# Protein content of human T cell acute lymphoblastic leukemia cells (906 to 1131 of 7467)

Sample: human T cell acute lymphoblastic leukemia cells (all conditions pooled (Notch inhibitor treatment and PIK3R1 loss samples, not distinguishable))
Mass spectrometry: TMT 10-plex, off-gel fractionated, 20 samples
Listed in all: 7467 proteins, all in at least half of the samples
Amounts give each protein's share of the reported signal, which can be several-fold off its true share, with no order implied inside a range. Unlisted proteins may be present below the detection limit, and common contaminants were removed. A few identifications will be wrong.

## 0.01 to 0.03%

| Gene | Description |
| --- | --- |
| ACACA | Acetyl-CoA carboxylase 1 |
| ACAD9 | Complex I assembly factor ACAD9, mitochondrial |
| ACTL6A | Actin-like protein 6A |
| ACTN1 | Alpha-actinin-1 |
| ADRM1 | Proteasomal ubiquitin receptor ADRM1 |
| AFG3L2 | Mitochondrial inner membrane m-AAA protease component AFG3L2 |
| AHCTF1 | Protein ELYS |
| AIMP2 | Aminoacyl tRNA synthase complex-interacting multifunctional protein 2 |
| AK3 | GTP:AMP phosphotransferase AK3, mitochondrial |
| ALYREF | THO complex subunit 4 |
| ANXA11 | Annexin A11 |
| ANXA5 | Annexin A5 |
| AP2A1 | AP-2 complex subunit alpha-1 |
| AQR | RNA helicase aquarius |
| ARGLU1 | Arginine and glutamate-rich protein 1 |
| ARHGAP4 | Rho GTPase-activating protein 4 |
| ARHGAP45 | Rho GTPase-activating protein 45 |
| ARID1A | AT-rich interactive domain-containing protein 1A |
| ARL6IP5 | PRA1 family protein 3 |
| ARL8B | ADP-ribosylation factor-like protein 8B |
| ATP2B4 | Plasma membrane calcium-transporting ATPase 4 |
| ATP6V1A | V-type proton ATPase catalytic subunit A |
| ATRX | Transcriptional regulator ATRX |
| BIN2 | Bridging integrator 2 |
| BOD1L1 | Biorientation of chromosomes in cell division protein 1-like 1 |
| BPTF | Nucleosome-remodeling factor subunit BPTF |
| BTF3L4 | Transcription factor BTF3 homolog 4 |
| CBX1 | Chromobox protein homolog 1 |
| CD34 | Hematopoietic progenitor cell antigen CD34 |
| CDK12 | Cyclin-dependent kinase 12 |
| CEBPZ | CCAAT/enhancer-binding protein zeta |
| CELF1 | CUG triplet repeat, RNA binding protein 1, isoform CRA_c |
| CHAMP1 | Chromosome alignment-maintaining phosphoprotein 1 |
| CHD3 | Chromodomain-helicase-DNA-binding protein 3 |
| CHERP | Calcium homeostasis endoplasmic reticulum protein |
| CIT | Citron Rho-interacting kinase |
| CKAP4 | Cytoskeleton-associated protein 4 |
| CLASP1 | CLIP-associating protein 1 |
| CLGN | Calmegin |
| CLTB | Clathrin light chain B |
| CLUH | Clustered mitochondria protein homolog |
| CNDP2 | Cytosolic non-specific dipeptidase |
| CNPY3 | Protein canopy homolog 3 |
| COPS2 | COP9 signalosome complex subunit 2 |
| COPS4 | COP9 signalosome complex subunit 4 |
| CORO1C | Coronin-1C |
| COX4I1 | Cytochrome c oxidase subunit 4 isoform 1, mitochondrial |
| COX5A | Cytochrome c oxidase subunit 5A, mitochondrial |
| COX5B | Cytochrome c oxidase subunit 5B, mitochondrial |
| CPSF7 | Cleavage and polyadenylation specificity factor subunit 7 |
| CSTF3 | Cleavage stimulation factor subunit 3 |
| CTBP2 | C-terminal-binding protein 2 |
| DCK | Deoxycytidine kinase |
| DDX20 | Probable ATP-dependent RNA helicase DDX20 |
| DDX24 | ATP-dependent RNA helicase DDX24 |
| DDX39A | ATP-dependent RNA helicase DDX39A |
| DDX47 | Probable ATP-dependent RNA helicase DDX47 |
| DDX50 | ATP-dependent RNA helicase DDX50 |
| DEF6 | Differentially expressed in FDCP 6 homolog |
| DNAJC8 | DnaJ homolog subfamily C member 8 |
| DNTT | DNA nucleotidylexotransferase |
| DPY30 | Protein dpy-30 homolog |
| EEA1 | Early endosome antigen 1 |
| EEF1E1 | Eukaryotic translation elongation factor 1 epsilon-1 |
| EHD1 | EH domain-containing protein 1 |
| EIF2A | Eukaryotic translation initiation factor 2A |
| EIF3H | Eukaryotic translation initiation factor 3 subunit H |
| EIF3J | Eukaryotic translation initiation factor 3 subunit J |
| ELAC2 | Zinc phosphodiesterase ELAC protein 2 |
| ERAP1 | Endoplasmic reticulum aminopeptidase 1 |
| ERH | Enhancer of rudimentary homolog |
| ERO1A | ERO1-like protein alpha |
| ERP44 | Endoplasmic reticulum resident protein 44 |
| ESD | S-formylglutathione hydrolase |
| ETF1 | Eukaryotic peptide chain release factor subunit 1 |
| EVL | Ena/VASP-like protein |
| FAF1 | FAS-associated factor 1 |
| FARSA | Phenylalanine--tRNA ligase |
| FNBP1 | Formin-binding protein 1 |
| FUBP3 | Far upstream element-binding protein 3 |
| G6PD | Glucose-6-phosphate 1-dehydrogenase |
| GABARAPL2 | Gamma-aminobutyric acid receptor-associated protein-like 2 |
| GATAD2B | Transcriptional repressor p66-beta |
| GEMIN5 | Gem-associated protein 5 |
| GFM1 | Elongation factor G, mitochondrial |
| GMFG | Glia maturation factor gamma |
| GNG5 | Guanine nucleotide-binding protein G(I)/G(S)/G(O) subunit gamma-5 |
| GNL3 | Guanine nucleotide-binding protein-like 3 |
| GRPEL1 | GrpE protein homolog 1, mitochondrial |
| GTPBP4 | GTP-binding protein 4 |
| H0YHG0 | DnaJ homolog subfamily C member 14 |
| HDGF | Hepatoma-derived growth factor |
| HDLBP | High density lipoprotein binding protein (Vigilin), isoform CRA_a |
| HMGN3 | High mobility group nucleosome-binding domain-containing protein 3 |
| HNRNPA0 | Heterogeneous nuclear ribonucleoprotein A0 |
| HSD17B11 | Estradiol 17-beta-dehydrogenase 11 |
| IDH3B | Isocitrate dehydrogenase [NAD] subunit beta, mitochondrial |
| IPO7 | Importin-7 |
| ISG15 | Ubiquitin-like protein ISG15 |
| ITGA6 | Integrin alpha-6 |
| KIAA0368 | Proteasome adapter and scaffold protein ECM29 |
| KIF15 | Kinesin-like protein KIF15 |
| KLC1 | Kinesin light chain 1 |
| KPNA3 | Importin subunit alpha-4 |
| LCK | Tyrosine-protein kinase Lck |
| LCP2 | Lymphocyte cytosolic protein 2 |
| LRPAP1 | Alpha-2-macroglobulin receptor-associated protein |
| LSM2 | U6 snRNA-associated Sm-like protein LSm2 |
| LSM4 | U6 snRNA-associated Sm-like protein LSm4 |
| LYAR | Cell growth-regulating nucleolar protein |
| MAT2B | Methionine adenosyltransferase 2 subunit beta |
| MRE11 | Double-strand break repair protein MRE11 |
| MRPL12 | Large ribosomal subunit protein bL12m |
| MRPS22 | Small ribosomal subunit protein mS22 |
| MRTO4 | mRNA turnover protein 4 homolog |
| MTA1 | Metastasis-associated protein MTA1 |
| MYDGF | Myeloid-derived growth factor |
| NAMPT | Nicotinamide phosphoribosyltransferase |
| NANS | N-acetylneuraminate-9-phosphate synthase |
| NCBP2 | Nuclear cap-binding protein subunit 2 |
| NDUFA4 | Cytochrome c oxidase subunit NDUFA4 |
| NDUFAB1 | Acyl carrier protein, mitochondrial |
| NIPBL | Nipped-B-like protein |
| NOC2L | Nucleolar complex protein 2 homolog |
| NUP133 | Nuclear pore complex protein Nup133 |
| NUP205 | Nuclear pore complex protein Nup205 |
| NUP214 | Nuclear pore complex protein Nup214 |
| NUP54 | Nucleoporin p54 |
| NUTF2 | Nuclear transport factor 2 |
| OAT | Ornithine aminotransferase, mitochondrial |
| OGT | UDP-N-acetylglucosamine--peptide N-acetylglucosaminyltransferase 110 kDa subunit |
| OSBP | Oxysterol-binding protein 1 |
| P4HA1 | Prolyl 4-hydroxylase subunit alpha-1 |
| PAFAH1B3 | Platelet-activating factor acetylhydrolase IB subunit alpha1 |
| PALM2AKAP2 | PALM2-AKAP2 fusion protein |
| PBK | Lymphokine-activated killer T-cell-originated protein kinase |
| PDAP1 | 28 kDa heat- and acid-stable phosphoprotein |
| PDCD4 | Programmed cell death protein 4 |
| PGM2 | Phosphopentomutase |
| PHF3 | PHD finger protein 3 |
| PML | Protein PML |
| PNPT1 | Polyribonucleotide nucleotidyltransferase 1, mitochondrial |
| POLR2B | DNA-directed RNA polymerase subunit beta |
| PRCC | Proline-rich protein PRCC |
| PRMT5 | Protein arginine N-methyltransferase 5 |
| PRP4K | Serine/threonine-protein kinase PRP4 homolog |
| PSMB6 | Proteasome subunit beta type-6 |
| PSMB7 | Proteasome subunit beta type-7 |
| PSMC4 | 26S proteasome regulatory subunit 6B |
| PSMD10 | 26S proteasome non-ATPase regulatory subunit 10 |
| PSME3 | Proteasome activator complex subunit 3 |
| PTPN11 | Tyrosine-protein phosphatase non-receptor type 11 |
| PTPN2 | Tyrosine-protein phosphatase non-receptor type 2 |
| PTPRC | Receptor-type tyrosine-protein phosphatase C |
| PYGB | Glycogen phosphorylase, brain form |
| RAB5C | Ras-related protein Rab-5C |
| RAB8A | Ras-related protein Rab-8A |
| RANBP3 | Ran-binding protein 3 |
| RBBP6 | E3 ubiquitin-protein ligase RBBP6 |
| RBM10 | RNA-binding protein 10 |
| RBM15 | RNA-binding protein 15 |
| RBM17 | Splicing factor 45 |
| RECQL | ATP-dependent DNA helicase Q1 |
| RFC5 | Replication factor C subunit 5 |
| RNF40 | E3 ubiquitin-protein ligase BRE1B |
| RNH1 | Ribonuclease inhibitor |
| RNPS1 | RNA-binding protein with serine-rich domain 1 |
| RPAP3 | RNA polymerase II-associated protein 3 |
| RPL35A | Large ribosomal subunit protein eL33 |
| RPL38 | Large ribosomal subunit protein eL38 |
| RPL8 | Large ribosomal subunit protein uL2 |
| RPLP1 | Large ribosomal subunit protein P1 |
| RPRD1B | Regulation of nuclear pre-mRNA domain-containing protein 1B |
| RPRD2 | Regulation of nuclear pre-mRNA domain-containing protein 2 |
| RPS20 | Small ribosomal subunit protein uS10 |
| SARS | Seryl-tRNA synthetase |
| SCAF8 | SR-related and CTD-associated factor 8 |
| SEC22B | Vesicle-trafficking protein SEC22b |
| SEC62 | Translocation protein SEC62 |
| SERPINB9 | Serpin B9 |
| SF3B6 | Splicing factor 3B subunit 6 |
| SFXN1 | Sideroflexin-1 |
| SGTA | Small glutamine-rich tetratricopeptide repeat-containing protein alpha |
| SH3BGRL3 | SH3 domain-binding glutamic acid-rich-like protein 3 |
| SKIC8 | Superkiller complex protein 8 |
| SLC3A2 | 4F2 cell-surface antigen heavy chain |
| SMARCAD1 | SWI/SNF-related matrix-associated actin-dependent regulator of chromatin subfamily A containing DEAD/H box 1 |
| SMARCD2 | SWI/SNF-related matrix-associated actin-dependent regulator of chromatin subfamily D member 2 |
| SNRNP40 | U5 small nuclear ribonucleoprotein 40 kDa protein |
| SNRPF | Sm protein F |
| SNU13 | Ribonucloprotein |
| SNX1 | Sorting nexin-1 |
| SNX12 | Sorting nexin-12 |
| SRRM1 | Serine/arginine repetitive matrix protein 1 |
| SRSF10 | Serine/arginine-rich splicing factor 10 |
| SRSF5 | Serine/arginine-rich splicing factor 5 |
| STK39 | STE20/SPS1-related proline-alanine-rich protein kinase |
| SYMPK | Symplekin |
| TACC3 | Transforming acidic coiled-coil-containing protein 3 |
| TBC1D8B | TBC1 domain family member 8B |
| TECR | Very-long-chain enoyl-CoA reductase |
| TP53 | Cellular tumor antigen p53 |
| TP53BP1 | TP53-binding protein 1 |
| TPP2 | Tripeptidyl-peptidase 2 |
| TSR1 | Pre-rRNA-processing protein TSR1 homolog |
| TUBA4A | Tubulin alpha-4A chain |
| TUBB4A | Tubulin beta-4A chain |
| TXLNA | Alpha-taxilin |
| TXNDC12 | Thioredoxin domain-containing protein 12 |
| TXNL1 | Thioredoxin-like protein 1 |
| UBE2I | SUMO-conjugating enzyme UBC9 |
| UBE2O | (E3-independent) E2 ubiquitin-conjugating enzyme |
| UBQLN4 | Ubiquilin-4 |
| UGGT1 | UDP-glucose:glycoprotein glucosyltransferase 1 |
| USP10 | Ubiquitin carboxyl-terminal hydrolase 10 |
| VAV3 | Guanine nucleotide exchange factor VAV3 |
| WBP11 | WW domain-binding protein 11 |
| WDR12 | Ribosome biogenesis protein WDR12 |
| XPNPEP1 | Xaa-Pro aminopeptidase 1 |
| XPO5 | Exportin-5 |
| YLPM1 | YLP motif-containing protein 1 |
| YTHDF2 | YTH domain-containing family protein 2 |
| ZC3H15 | Zinc finger CCCH domain-containing protein 15 |
| ZC3H18 | Zinc finger CCCH domain-containing protein 18 |
| ZNF326 | DBIRD complex subunit ZNF326 |
| ZNF638 | Zinc finger protein 638 |